**Proteasome subunit alpha type-2 (Psma2) in Mus musculus (entries 1 to 244 of 489)**

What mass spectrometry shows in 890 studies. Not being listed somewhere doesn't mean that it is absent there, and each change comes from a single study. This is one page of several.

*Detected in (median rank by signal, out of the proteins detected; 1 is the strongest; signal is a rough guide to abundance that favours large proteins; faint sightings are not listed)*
* cortical cultures (Mus musculus with Human alphaherpesvirus 1); rank 160 of 4100 (1 study)
* spermatocytes; rank 230 of 7000 (1 study)
* embryonic cerebral cortex; rank 220 of 6200 (2 studies, 130 to 300)
* sperm; rank 180 of 4200 (3 studies, 150 to 1000)
* cortical cultures; rank 210 of 4200 (1 study)
* cortical neurons (Mus musculus with West Nile virus); rank 240 of 4800 (1 study)
* brain interstitial fluid; rank 87 of 510 (1 study)
* neural progenitor cells; rank 280 of 4600 (2 studies, 250 to 310)
* thymus; rank 370 of 7800 (3 studies, 360 to 450)
* BMA3.1A7 cells; rank 320 of 5500 (1 study)
* LM3 cells; rank 340 of 5800 (1 study)
* nucleus pulposus; rank 300 of 4300 (1 study)
* small cell lung cancer cells; rank 350 of 5700 (1 study)
* MEF cells; rank 340 of 5100 (1 study)
* CD8+ T cells; rank 380 of 6500 (15 studies, middle half 330 to 560)
* cultured microglia; rank 400 of 7000 (1 study)
* GT1-7 cells; rank 300 of 3700 (1 study)
* alveolar macrophages; rank 310 of 4000 (1 study)
* oocytes and preimplantation embryos; rank 250 of 2600 (1 study)
* forepaw; rank 310 of 3500 (1 study)
* Th17 cells; rank 360 of 4600 (2 studies, 340 to 390)
* LSK hematopoietic stem and progenitor cells; rank 210 of 1500 (1 study)
* iKras PDAC cells; rank 380 of 5100 (1 study)
* Hepa 1-6 cells; rank 430 of 6100 (2 studies, 310 to 550)
* J774A.1 cells; rank 430 of 5900 (1 study)
* tenocytes; rank 450 of 6200 (1 study)
* back skin; rank 340 of 3600 (1 study)
* E0771 cells; rank 440 of 6000 (1 study)
* splenic CD4+ T cells; rank 240 of 1700 (1 study)
* saliva; rank 300 of 2700 (1 study)
* neuroblastoma tumor; rank 540 of 8200 (2 studies, 380 to 700)
* activated T cells; rank 280 of 2300 (1 study)
* gastruloids; rank 420 of 5000 (1 study)
* MutuDC cells; rank 480 of 6400 (1 study)
* IMG microglial cells; rank 540 of 7700 (2 studies, 450 to 630)
* granulosa cells; rank 350 of 3200 (1 study)
* rectus femoris muscle; rank 320 of 2700 (1 study)
* cancer-associated fibroblasts; rank 460 of 5500 (1 study)
* AML cells; rank 480 of 5600 (1 study)
* spleen T cells; rank 370 of 3300 (1 study)
* peripheral nerve; rank 350 of 2900 (1 study)
* preCFU-E bone marrow progenitors; rank 430 of 4400 (1 study)
* retinal progenitor cells; rank 440 of 4700 (1 study)
* activated B cells; rank 570 of 7800 (2 studies, 510 to 630)
* leukemia stem cells; rank 500 of 6100 (2 studies, 410 to 600)
* hematopoietic progenitor cells; rank 530 of 6600 (1 study)
* mini-oocytes; rank 510 of 6000 (1 study)
* immortalized macrophages; rank 380 of 3400 (2 studies, 280 to 480)
* C2C12 cells; rank 520 of 6100 (2 studies, 480 to 570)
* spleen; rank 520 of 6100 (13 studies, middle half 440 to 620)
* spinal cord stem cell cultures; rank 480 of 4900 (1 study)
* blood progenitor cells; rank 620 of 8300 (1 study)
* Pfa1 cells; rank 440 of 4100 (1 study)
* calvaria; rank 470 of 4600 (1 study)
* marginal zone B cells; rank 490 of 4900 (1 study)
* BV-2 cells; rank 550 of 6000 (5 studies, 390 to 1100)
* cytotoxic T cells; rank 570 of 6600 (5 studies, 330 to 650)
* splenic marginal zone B cells; rank 500 of 4900 (1 study)
* NIH-3T3 cells; rank 460 of 4300 (9 studies, middle half 390 to 670)
* CT26 cells; rank 330 of 2100 (1 study)
* monocytic MDSCs; rank 310 of 1900 (1 study)
* somites; rank 620 of 7500 (1 study)
* activated splenocytes; rank 520 of 5000 (1 study)
* cortico-hippocampal neurons; rank 450 of 3800 (1 study)
* C2C12 myoblasts; rank 300 of 1700 (1 study)
* primary neurons; rank 700 of 9200 (1 study)
* posterior presomitic mesoderm; rank 630 of 7400 (1 study)
* cecal submucosal edema; rank 330 of 2100 (1 study)
* forebrain excitatory neurons; rank 500 of 4700 (1 study)
* T cells; rank 520 of 5100 (4 studies, 420 to 1300)
* Hoxb8-derived neutrophils; rank 460 of 3900 (1 study)
* small intestine; rank 620 of 6900 (1 study)
* microglia; rank 560 of 5600 (10 studies, middle half 460 to 810)
* Hoxb8 progenitor cells; rank 520 of 4800 (1 study)
* neural stem cells; rank 450 of 3600 (4 studies, 360 to 560)
* anterior presomitic mesoderm; rank 650 of 7500 (1 study)
* cortical neurons; rank 530 of 4900 (9 studies, middle half 400 to 800)
* natural killer cells; rank 510 of 4600 (2 studies, 310 to 720)
* pericytes; rank 540 of 5000 (1 study)
* mIMCD-3 cells; rank 550 of 5100 (2 studies, 500 to 600)
* bEnd.3 cells; rank 570 of 5300 (2 studies, 520 to 620)
* Ba/F3 cells; rank 550 of 4900 (3 studies, 410 to 970)
* forearm bone; rank 630 of 6400 (1 study)
* primary myoblasts; rank 560 of 5000 (2 studies, 530 to 590)
* pluripotent stem cells; rank 660 of 7000 (1 study)
* kidney tubules; rank 610 of 6100 (2 studies, 600 to 630)
* CGR8 cells; rank 610 of 6000 (1 study)
* bone marrow-derived macrophages; rank 480 of 3600 (13 studies, middle half 450 to 700)
* spleen B cells; rank 620 of 5900 (2 studies, 500 to 740)
* neocortex; rank 580 of 5100 (1 study)
* hippocampal neurons; rank 690 of 7300 (2 studies, 580 to 810)
* naive CD4+ T cells; rank 480 of 3500 (4 studies, 280 to 730)
* Hoxb8-derived macrophages; rank 580 of 5100 (2 studies, 530 to 640)
* jejunum; rank 550 of 4500 (4 studies, 210 to 670)
* embryonic stem cells; rank 570 of 4900 (26 studies, middle half 390 to 890)
* bone marrow-derived dendritic cells (Mus musculus with Murine coronavirus); rank 410 of 2600 (1 study)
* kidney medullary cells; rank 530 of 4200 (1 study)
* cardiac outflow tract; rank 650 of 6200 (1 study)
* spinal cord macrophages; rank 760 of 8400 (1 study)
* RAW264.7 cells; rank 580 of 4900 (5 studies, 340 to 820)
* mammary tumor cells; rank 440 of 2800 (2 studies, 430 to 450)
* dorsal root ganglion macrophages; rank 360 of 1900 (1 study)
* cortical thymic epithelial cells; rank 470 of 2900 (1 study)
* immortalized bone marrow-derived macrophages; rank 580 of 4400 (5 studies, 350 to 760)
* thoracic aorta; rank 780 of 7900 (1 study)
* head; rank 660 of 5800 (1 study)
* NCU10K cells; rank 530 of 3600 (1 study)
* T-cell blasts; rank 560 of 4100 (1 study)
* gonadal white adipocytes; rank 770 of 7600 (1 study)
* midbrain; rank 630 of 5100 (1 study)
* round spermatids; rank 700 of 6100 (2 studies, 620 to 790)
* Y1 cells; rank 520 of 3400 (1 study)
* B cells; rank 700 of 6000 (3 studies, 600 to 1100)
* blood myeloid cells; rank 700 of 6000 (1 study)
* circle of Willis; rank 580 of 4000 (1 study)
* preMegE bone marrow progenitors; rank 600 of 4200 (1 study)
* pancreatic epithelial cells; rank 680 of 5400 (1 study)
* lens; rank 520 of 3100 (2 studies, 200 to 830)
* bone marrow monocytes; rank 600 of 4100 (1 study)
* testis; rank 670 of 5200 (9 studies, middle half 490 to 750)
* embryonic fibroblasts; rank 650 of 4800 (26 studies, middle half 540 to 820)
* dentate gyrus granule cell layer; rank 580 of 3700 (1 study)
* ileum; rank 570 of 3600 (2 studies, 470 to 670)
* aortic root; rank 470 of 2400 (1 study)
* pelvis; rank 740 of 6100 (1 study)
* calvarial osteoblasts; rank 660 of 4800 (1 study)
* macrophages; rank 710 of 5500 (2 studies, 560 to 870)
* epididymal white adipose tissue; rank 670 of 4800 (5 studies, 360 to 920)
* cochlea; rank 350 of 1300 (1 study)
* olfactory bulb; rank 580 of 3600 (3 studies, 380 to 840)
* C2C12 myotubes; rank 590 of 3700 (4 studies, 250 to 1000)
* pre-B cells; rank 530 of 3000 (2 studies, 360 to 710)
* lung fibroblasts; rank 820 of 7100 (1 study)
* kidney glomerulus; rank 920 of 8800 (1 study)
* peritoneal mast cells; rank 680 of 4700 (1 study)
* intestinal dendritic cells; rank 240 of 580 (1 study)
* distal colon; rank 760 of 6000 (1 study)
* proximal colon; rank 770 of 5900 (1 study)
* spinal cord neural stem cells; rank 740 of 5400 (1 study)
* spermatogonia; rank 770 of 5900 (2 studies, 360 to 1200)
* gonadal adipose tissue; rank 800 of 6400 (1 study)
* CD4+ T cells; rank 790 of 6100 (9 studies, middle half 400 to 840)
* muscle stem cells; rank 780 of 5900 (2 studies, 580 to 970)
* intestine; rank 790 of 6000 (4 studies, 450 to 1500)
* preosteoclasts; rank 760 of 5600 (1 study)
* pancreatic islets; rank 780 of 5700 (6 studies, 340 to 1200)
* ovary; rank 850 of 6900 (2 studies, 750 to 960)
* bone marrow stromal cells; rank 290 of 800 (1 study)
* lineage-negative bone marrow cells; rank 660 of 4000 (1 study)
* femur; rank 630 of 3700 (2 studies, 490 to 780)
* reticulocytes; rank 460 of 2000 (1 study)
* blastocyst; rank 680 of 4200 (5 studies, 280 to 850)
* cortex; rank 680 of 4200 (3 studies, 570 to 870)
* hippocampal slice culture; rank 440 of 1800 (1 study)
* colon crypt stem cells; rank 420 of 1600 (1 study)
* inhibitory forebrain neurons; rank 650 of 3800 (1 study)
* neural retina; rank 830 of 6200 (2 studies, 760 to 910)
* astrocytes; rank 870 of 6800 (2 studies, 520 to 1200)
* colon tuft cells; rank 310 of 830 (1 study)
* CLU177 cells; rank 690 of 4100 (1 study)
* embryo; rank 800 of 5400 (2 studies, 650 to 950)
* ascites; rank 420 of 1500 (2 studies, 390 to 440)
* intestinal epithelial cells; rank 930 of 7300 (1 study)
* Neuro-2a cells; rank 790 of 5200 (4 studies, 390 to 1100)
* liver endothelial cells; rank 700 of 4100 (1 study)
* naive CD8+ T cells; rank 760 of 4700 (2 studies, 610 to 910)
* bone marrow-derived dendritic cells; rank 590 of 2900 (2 studies, 470 to 720)
* muscle; rank 650 of 3500 (3 studies, 500 to 1200)
* hippocampal CA pyramidal cell layer; rank 680 of 3800 (1 study)
* bone marrow neutrophils; rank 680 of 3700 (4 studies, 570 to 1700)
* skin fibroblasts; rank 820 of 5400 (1 study)
* bone marrow pro/pre-B cells; rank 720 of 4200 (1 study)
* aorta; rank 590 of 2800 (6 studies, 400 to 2500)
* stomach; rank 980 of 7700 (3 studies, 660 to 1100)
* left atrium; rank 820 of 5300 (2 studies, 670 to 960)
* dorsal root ganglion; rank 1000 of 7900 (3 studies, 980 to 1500)
* osteoclasts; rank 660 of 3400 (1 study)
* fetal liver HSPCs; rank 690 of 3800 (1 study)
* pancreas; rank 940 of 7000 (3 studies, 480 to 1000)
* lymph node T cells; rank 950 of 7000 (1 study)
* large intestine; rank 970 of 7300 (1 study)
* right atrium; rank 840 of 5500 (2 studies, 610 to 1100)
* colon; rank 660 of 3300 (12 studies, middle half 540 to 890)
* prostate; rank 630 of 3100 (2 studies, 610 to 660)
* colon secretory progenitor cells; rank 380 of 1100 (1 study)
* MII oocytes; rank 820 of 5200 (3 studies, 520 to 1000)
* liver; rank 760 of 4500 (95 studies, middle half 570 to 1000)
* full-grown oocytes; rank 650 of 3200 (2 studies, 330 to 960)
* frontal cortex; rank 750 of 4200 (3 studies, 400 to 930)
* cortical projection neurons; rank 440 of 1400 (1 study)
* bone marrow; rank 600 of 2600 (5 studies, 450 to 1000)
* lung; rank 830 of 5000 (22 studies, middle half 600 to 1200)
* late 2-cell embryo; rank 850 of 5200 (2 studies, 780 to 920)
* cecum; rank 770 of 4200 (1 study)
* heart infarct border zone; rank 640 of 2900 (1 study)
* synovial fluid; rank 520 of 2000 (1 study)
* pancreatic cancer cells; rank 1000 of 7100 (1 study)
* peritoneal exudate cells; rank 830 of 4700 (1 study)
* paw skin; rank 1000 of 6900 (2 studies, 630 to 1400)
* late 1-cell embryo; rank 880 of 5200 (2 studies, 820 to 930)
* pancreatic cancer organoids; rank 870 of 5100 (1 study)
* medial prefrontal cortex; rank 600 of 2400 (1 study)
* glomeruli; rank 1200 of 9700 (1 study)
* motor cortex; rank 550 of 2100 (1 study)
* intestinal organoids; rank 830 of 4600 (3 studies, 620 to 900)
* small intestine epithelium; rank 810 of 4200 (2 studies, 690 to 920)
* cornea; rank 390 of 1000 (2 studies, 320 to 460)
* superior mesenteric artery; rank 610 of 2400 (1 study)
* mast cells; rank 1000 of 6600 (1 study)
* alveolar type 2 cells; rank 760 of 3700 (1 study)
* colon absorptive progenitor cells; rank 510 of 1600 (1 study)
* muscle satellite cells; rank 650 of 2700 (1 study)
* colon enterocytes; rank 490 of 1500 (1 study)
* adipose tissue; rank 1000 of 6500 (1 study)
* striatum; rank 880 of 4700 (11 studies, middle half 630 to 1200)
* kidney (Mus musculus with Mouse kidney parvovirus); rank 590 of 2100 (1 study)
* skeletal muscle endothelial cells; rank 370 of 810 (1 study)
* blood plasma; rank 380 of 840 (7 studies, 280 to 430)
* soleus muscle; rank 860 of 4200 (7 studies, 360 to 2100)
* brown adipose tissue; rank 820 of 3800 (12 studies, middle half 720 to 1100)
* cultured hippocampal neurons; rank 880 of 4400 (1 study)
* lens fiber cells; rank 640 of 2300 (1 study)
* brain; rank 880 of 4400 (46 studies, middle half 630 to 1500)
* lung tumor; rank 940 of 5000 (2 studies, 930 to 950)
* gastrocnemius muscle; rank 700 of 2700 (7 studies, 310 to 2500)
* brainstem; rank 940 of 5000 (2 studies, 610 to 1300)
* subcutaneous white adipose tissue; rank 1100 of 6100 (3 studies, 890 to 1200)
* bone marrow-derived macrophages (Mus musculus with Mycobacterium avium); rank 630 of 2100 (1 study)
* AML12 cells; rank 870 of 4100 (3 studies, 710 to 1500)
* brain endothelial cells; rank 900 of 4300 (5 studies, 850 to 1300)
* MPC3 cells; rank 690 of 2500 (1 study)
* induced regulatory T cells; rank 840 of 3800 (1 study)
* skin; rank 710 of 2600 (4 studies, 510 to 730)
* nucleus accumbens; rank 540 of 1500 (3 studies, 480 to 720)
* morula; rank 790 of 3300 (3 studies, 650 to 820)
* retina; rank 850 of 3800 (14 studies, middle half 760 to 990)
* hippocampus; rank 880 of 4100 (45 studies, middle half 650 to 1200)
* RAW264.7 cells (Mus musculus with Streptococcus suis); rank 740 of 2800 (1 study)
* γδT17 cells; rank 1100 of 6100 (1 study)
* 8-cell embryo; rank 680 of 2400 (3 studies, 640 to 890)
* rod photoreceptors; rank 460 of 1100 (1 study)
* glomerulus; rank 910 of 4200 (5 studies, 540 to 1200)
* peritoneal macrophages; rank 1200 of 6800 (1 study)
* reprogrammed hepatocytes; rank 880 of 3800 (1 study)